Mus musculus St8sia4 (CMP-N-acetylneuraminate-poly-alpha-2,8-sialyltransferase)

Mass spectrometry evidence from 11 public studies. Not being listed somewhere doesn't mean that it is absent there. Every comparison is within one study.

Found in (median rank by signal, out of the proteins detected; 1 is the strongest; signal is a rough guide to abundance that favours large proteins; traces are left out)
• blood myeloid cells  no. 2900 of 6000 (1 study)
• bone marrow inflammatory monocytes  no. 3500 of 6700 (1 study)
• cultured microglia  no. 3800 of 7000 (1 study)
• Th2 cells  no. 3900 of 7100 (1 study)
• MutuDC cells  no. 3900 of 6400 (1 study)
• cortical neurons  no. 5900 of 8600 (1 study)

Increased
• GATA-2 -77 enhancer mutant vs wild type — FACS-sorted blood progenitor cells from mice — 1.8× (n=3)
• Compound 27 Elovl1 inhibitor (7 days) vs vehicle — membrane fraction of bone marrow cells from INR leukemic mice co-cultured with bone marrow endothelial cells — 1.8× (n=3)
• bafilomycin A1 vs mock — MutuDC dendritic cell line from mouse — 2.1× (n=3)
• round spermatids vs late diplotene spermatocytes — sorted male germ cells from mouse testis — 1.8× (n=3)
• zygotene vs leptotene spermatocytes — sorted male germ cells from mouse testis — 2.5× (n=3)

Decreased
• St8sia4 knockout vs wild type — inflammatory monocytes isolated from bone marrow of mice — quantified only in Wild type (n=4)
• FOXK1 overexpression vs empty vector, both activated with CD3/CD28 for 48 h — primary CD4+ T cells from mice transduced with a Foxk1 vector vs primary CD4+ T cells from mice transduced with an empty vector — 2.6× (n=4)
• CD3/CD28 activation for 24 h vs non-stimulated, empty vector — primary CD4+ T cells from mice transduced with an empty vector — 1.9× (n=4)

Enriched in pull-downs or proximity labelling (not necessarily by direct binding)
• biotin added vs no biotin, after yeast cell uptake — streptavidin pull-downs from mouse MuTuDC dendritic cells expressing TurboID-IRAP — quantified only in with biotin (n=4)